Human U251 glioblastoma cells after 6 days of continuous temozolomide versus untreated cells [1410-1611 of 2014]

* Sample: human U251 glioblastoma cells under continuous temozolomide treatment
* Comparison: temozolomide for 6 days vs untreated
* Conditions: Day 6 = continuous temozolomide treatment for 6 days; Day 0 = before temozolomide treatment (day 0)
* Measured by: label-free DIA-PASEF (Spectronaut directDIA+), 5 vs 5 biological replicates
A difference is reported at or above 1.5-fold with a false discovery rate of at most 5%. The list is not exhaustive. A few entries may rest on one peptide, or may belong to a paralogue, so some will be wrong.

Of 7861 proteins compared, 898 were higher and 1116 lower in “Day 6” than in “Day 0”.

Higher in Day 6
* CCNY, Cyclin-Y; 1.6×
* ZNF324, Zinc finger protein 324A; 1.6×
* B3GLCT, Beta-1,3-glucosyltransferase; 1.6×
* SEMA6B, Semaphorin-6B; 1.6×
* ARL2BP, ADP-ribosylation factor-like protein 2-binding protein; 1.6×
* GNB5, Guanine nucleotide-binding protein subunit beta-5; 1.6×
* FLOT2, Flotillin-2; 1.6×
* SSBP1, Single-stranded DNA-binding protein, mitochondrial; 1.6×
* CDK13, Cyclin-dependent kinase 13; 1.6×
* CHP1, Calcineurin B homologous protein 1; 1.6×
* PPM1E, Protein phosphatase 1E; 1.6×
* DAP3, Small ribosomal subunit protein mS29; 1.6×
* TRIM38, E3 ubiquitin-protein ligase TRIM38; 1.6×
* MCUR1, Mitochondrial calcium uniporter regulator 1; 1.6×
* GLB1, Beta-galactosidase; 1.6×
* HSPA5, Endoplasmic reticulum chaperone BiP; 1.6×
* MED14, Mediator of RNA polymerase II transcription subunit 14; 1.6×
* FHL3, Four and a half LIM domains protein 3; 1.6×
* IDUA, Alpha-L-iduronidase; 1.6×
* ACAA2, 3-ketoacyl-CoA thiolase, mitochondrial; 1.6×
* HEXA, Beta-hexosaminidase subunit alpha; 1.6×
* NOPCHAP1, NOP protein chaperone 1; 1.6×
* SCP2, Sterol carrier protein 2; 1.6×
* INTS14, Integrator complex subunit 14; 1.6×
* FOXM1, Forkhead box protein M1; 1.6×
* PPT1, Palmitoyl-protein thioesterase 1; 1.6×
* STARD7, StAR-related lipid transfer protein 7, mitochondrial; 1.6×
* CNRIP1, CB1 cannabinoid receptor-interacting protein 1; 1.6×
* SH3GL2, Endophilin-A1; 1.6×
* DFFA, DNA fragmentation factor subunit alpha; 1.6×
* KIF23, Kinesin-like protein KIF23; 1.6×
* KIF24, Kinesin-like protein KIF24; 1.6×
* PRR11, Proline-rich protein 11; 1.6×
* C2orf76, UPF0538 protein C2orf76; 1.6×
* DPH7, Diphthine methyltransferase; 1.6×
* PBX3, Pre-B-cell leukemia transcription factor 3; 1.6×
* AKR7A2, Aflatoxin B1 aldehyde reductase member 2; 1.6×
* SHC1, SHC-transforming protein 1; 1.6×
* CENPU, Centromere protein U; 1.6×
* HROB, Homologous recombination OB-fold protein; 1.6×
* TMX3, Protein disulfide-isomerase TMX3; 1.6×
* GTPBP6, Putative GTP-binding protein 6; 1.6×
* C1orf50, Uncharacterized protein C1orf50; 1.6×
* DVL2, Segment polarity protein dishevelled homolog DVL-2; 1.6×
* BRD9, Bromodomain-containing protein 9; 1.6×
* TMEM222, Transmembrane protein 222; 1.6×
* ZC3H12A, Endoribonuclease ZC3H12A; 1.6×
* BMP2K, BMP-2-inducible protein kinase; 1.6×
* HSDL2, Hydroxysteroid dehydrogenase-like protein 2; 1.6×
* NIPA1, Magnesium transporter NIPA1; 1.6×
* MAFG, Transcription factor MafG; 1.6×
* BLVRB, Flavin reductase (NADPH); 1.6×
* ALG1, Chitobiosyldiphosphodolichol beta-mannosyltransferase; 1.6×
* BRCA1, Breast cancer type 1 susceptibility protein; 1.6×
* ECH1, Delta(3,5)-Delta(2,4)-dienoyl-CoA isomerase, mitochondrial; 1.6×
* SEPTIN8, Septin-8; 1.6×
* BCS1L, Mitochondrial chaperone BCS1; 1.6×
* AURKB, Aurora kinase B; 1.6×
* MRPS21, Small ribosomal subunit protein bS21m; 1.6×
* BPHL, Serine hydrolase BPHL; 1.6×
* EHD1, EH domain-containing protein 1; 1.6×
* TOR1B, Torsin-1B; 1.6×
* ATAD1, Outer mitochondrial transmembrane helix translocase; 1.6×
* NDUFA12, NADH dehydrogenase [ubiquinone] 1 alpha subcomplex subunit 12; 1.6×
* Q6ZSR9, Uncharacterized protein FLJ45252; 1.6×
* TNRC6C, Trinucleotide repeat-containing gene 6C protein; 1.6×
* CYBRD1, Plasma membrane ascorbate-dependent reductase CYBRD1; 1.6×
* PTPN9, Tyrosine-protein phosphatase non-receptor type 9; 1.6×
* MECP2, Methyl-CpG-binding protein 2; 1.6×
* PLEKHG2, Pleckstrin homology domain-containing family G member 2; 1.6×
* IQGAP2, Ras GTPase-activating-like protein IQGAP2; 1.6×
* HM13, Signal peptide peptidase; 1.6×
* GPAM, Glycerol-3-phosphate acyltransferase 1, mitochondrial; 1.6×
* CRTC2, CREB-regulated transcription coactivator 2; 1.6×
* PISD, Phosphatidylserine decarboxylase proenzyme, mitochondrial; 1.6×
* MANEA, Glycoprotein endo-alpha-1,2-mannosidase; 1.6×
* MED25, Mediator of RNA polymerase II transcription subunit 25; 1.6×
* BORCS7, BLOC-1-related complex subunit 7; 1.6×
* SLC23A2, Solute carrier family 23 member 2; 1.6×
* SCAMP1, Secretory carrier-associated membrane protein 1; 1.6×
* GORAB, RAB6-interacting golgin; 1.6×
* GPR107, Protein GPR107; 1.6×
* JUP, Junction plakoglobin; 1.6×
* SLC16A2, Monocarboxylate transporter 8; 1.6×
* TPD52L2, Tumor protein D54; 1.6×
* CCDC117, Coiled-coil domain-containing protein 117; 1.6×
* EMC3, ER membrane protein complex subunit 3; 1.6×
* TOR1AIP2, Torsin-1A-interacting protein 2; 1.6×
* EPC1, Enhancer of polycomb homolog 1; 1.6×
* SLC25A32, Solute carrier family 25 member 32; 1.6×
* NOVA1, RNA-binding protein Nova-1; 1.6×
* SLC38A10, Solute carrier family 38 member 10; 1.6×
* CRAT, Carnitine O-acetyltransferase; 1.6×
* TAP1, Antigen peptide transporter 1; 1.6×
* BAK1, Bcl-2 homologous antagonist/killer; 1.6×
* MIA2, Melanoma inhibitory activity protein 2; 1.6×
* PUS1, Pseudouridylate synthase 1 homolog; 1.6×
* UBQLN4, Ubiquilin-4; 1.6×
* ALCAM, CD166 antigen; 1.6×
* CA2, Carbonic anhydrase 2; 1.6×
* MCAM, Cell surface glycoprotein MUC18; 1.6×

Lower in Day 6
* THOC3, THO complex subunit 3; 1.7×
* FASTKD3, FAST kinase domain-containing protein 3, mitochondrial; 1.7×
* NAT10, RNA cytidine acetyltransferase; 1.7×
* USP24, Ubiquitin carboxyl-terminal hydrolase 24; 1.7×
* SORT1, Sortilin; 1.7×
* TMED7, Transmembrane emp24 domain-containing protein 7; 1.7×
* RING1, E3 ubiquitin-protein ligase RING1; 1.7×
* ZNF428, Zinc finger protein 428; 1.7×
* MAPKAPK2, MAP kinase-activated protein kinase 2; 1.7×
* LAMB2, Laminin subunit beta-2; 1.7×
* MSI2, RNA-binding protein Musashi homolog 2; 1.7×
* GLT8D1, Glycosyltransferase 8 domain-containing protein 1; 1.7×
* EZH2, Histone-lysine N-methyltransferase EZH2; 1.7×
* GSTZ1, Maleylacetoacetate isomerase; 1.7×
* BBS2, BBSome complex member BBS2; 1.7×
* DVL1/DVL1P1, Segment polarity protein dishevelled homolog DVL-1; 1.7×
* PTRH2, Peptidyl-tRNA hydrolase 2, mitochondrial; 1.7×
* MED30, Mediator of RNA polymerase II transcription subunit 30; 1.7×
* SLX9, Ribosome biogenesis protein SLX9 homolog; 1.7×
* DGCR8, Microprocessor complex subunit DGCR8; 1.7×
* RPL24, Large ribosomal subunit protein eL24; 1.7×
* RSU1, Ras suppressor protein 1; 1.7×
* KDM3A, Lysine-specific demethylase 3A; 1.7×
* ZNF121, Zinc finger protein 121; 1.7×
* FAM8A1, Protein FAM8A1; 1.7×
* PPP2R5E, Serine/threonine-protein phosphatase 2A 56 kDa regulatory subunit epsilon isoform; 1.7×
* NDUFB11, NADH dehydrogenase [ubiquinone] 1 beta subcomplex subunit 11, mitochondrial; 1.7×
* BOC, Brother of CDO; 1.7×
* BIRC6, Dual E2 ubiquitin-conjugating enzyme/E3 ubiquitin-protein ligase BIRC6; 1.7×
* PARD6B, Partitioning defective 6 homolog beta; 1.7×
* PARK7, Parkinson disease protein 7; 1.7×
* DDX31, ATP-dependent DNA helicase DDX31; 1.7×
* IER3IP1, Immediate early response 3-interacting protein 1; 1.7×
* FIBP, Acidic fibroblast growth factor intracellular-binding protein; 1.7×
* NUDT16L1, Tudor-interacting repair regulator protein; 1.7×
* DCAF10, DDB1- and CUL4-associated factor 10; 1.7×
* H3-3A, Histone H3.3; 1.7×
* GM2A, Ganglioside GM2 activator; 1.7×
* DIP2A, Disco-interacting protein 2 homolog A; 1.7×
* RPGRIP1L, Protein fantom; 1.7×
* H1-5, Histone H1.5; 1.7×
* QTRT1, Queuine tRNA-ribosyltransferase catalytic subunit 1; 1.7×
* RAB34, Ras-related protein Rab-34; 1.7×
* OMA1, Metalloendopeptidase OMA1, mitochondrial; 1.7×
* AKR1A1, Aldo-keto reductase family 1 member A1; 1.7×
* CCT4, T-complex protein 1 subunit delta; 1.7×
* NRBP2, Nuclear receptor-binding protein 2; 1.7×
* MAIP1, m-AAA protease-interacting protein 1, mitochondrial; 1.7×
* POM121, Nuclear envelope pore membrane protein POM 121; 1.7×
* GRIP1, Glutamate receptor-interacting protein 1; 1.7×
* MLKL, Mixed lineage kinase domain-like protein; 1.7×
* TRPT1, tRNA 2'-phosphotransferase 1; 1.7×
* CORO1C, Coronin-1C; 1.7×
* PARP2, Poly [ADP-ribose] polymerase 2; 1.7×
* TOX, Thymocyte selection-associated high mobility group box protein TOX; 1.7×
* TBL3, Transducin beta-like protein 3; 1.7×
* TNS3, Tensin-3; 1.7×
* MED9, Mediator of RNA polymerase II transcription subunit 9; 1.7×
* CMC4, Cx9C motif-containing protein 4; 1.7×
* CLTA, Clathrin light chain A; 1.7×
* KAT14, Cysteine-rich protein 2-binding protein; 1.7×
* NR2F6, Nuclear receptor subfamily 2 group F member 6; 1.7×
* ANP32A, Acidic leucine-rich nuclear phosphoprotein 32 family member A; 1.7×
* UCK2, Uridine-cytidine kinase 2; 1.7×
* IFT140, Intraflagellar transport protein 140 homolog; 1.7×
* MIS12, Protein MIS12 homolog; 1.7×
* GMPR, GMP reductase 1; 1.7×
* EPHB3, Ephrin type-B receptor 3; 1.7×
* BACE2, Beta-secretase 2; 1.7×
* TSEN54, tRNA-splicing endonuclease subunit Sen54; 1.7×
* GTF3C2, General transcription factor 3C polypeptide 2; 1.7×
* MYBPC2, Myosin-binding protein C, fast-type; 1.7×
* MCRIP1, Mapk-regulated corepressor-interacting protein 1; 1.7×
* GLUL, Glutamine synthetase; 1.7×
* TXNRD2, Thioredoxin reductase 2, mitochondrial; 1.7×
* GAPDHS, Glyceraldehyde-3-phosphate dehydrogenase, testis-specific; 1.7×
* CRLF3, Cytokine receptor-like factor 3; 1.7×
* PITPNC1, Cytoplasmic phosphatidylinositol transfer protein 1; 1.7×
* TTC19, Tetratricopeptide repeat protein 19, mitochondrial; 1.7×
* TGS1, Trimethylguanosine synthase; 1.7×
* HSDL1, Inactive hydroxysteroid dehydrogenase-like protein 1; 1.7×
* MANF, Mesencephalic astrocyte-derived neurotrophic factor; 1.7×
* RPL18A, Large ribosomal subunit protein eL20; 1.7×
* TLK1, Serine/threonine-protein kinase tousled-like 1; 1.7×
* FBXO3, F-box only protein 3; 1.7×
* KY, Kyphoscoliosis peptidase; 1.7×
* PIK3C2B, Phosphatidylinositol 4-phosphate 3-kinase C2 domain-containing subunit beta; 1.7×
* TIMM50, Mitochondrial import inner membrane translocase subunit TIM50; 1.7×
* HNMT, Histamine N-methyltransferase; 1.7×
* OGT, UDP-N-acetylglucosamine--peptide N-acetylglucosaminyltransferase 110 kDa subunit; 1.7×
* GOLM1, Golgi membrane protein 1; 1.7×
* NTAN1, Protein N-terminal asparagine amidohydrolase; 1.7×
* FZD2, Frizzled-2; 1.7×
* SYVN1, E3 ubiquitin-protein ligase synoviolin; 1.7×
* RLF, Zinc finger protein Rlf; 1.7×
* GKAP1, G kinase-anchoring protein 1; 1.7×
* ARMC8, Armadillo repeat-containing protein 8; 1.7×
* PSMG4, Proteasome assembly chaperone 4; 1.7×
* SAMD1, Sterile alpha motif domain-containing protein 1; 1.7×
* JAM3, Junctional adhesion molecule C; 1.7×
* ATG16L1, Autophagy-related protein 16-1; 1.7×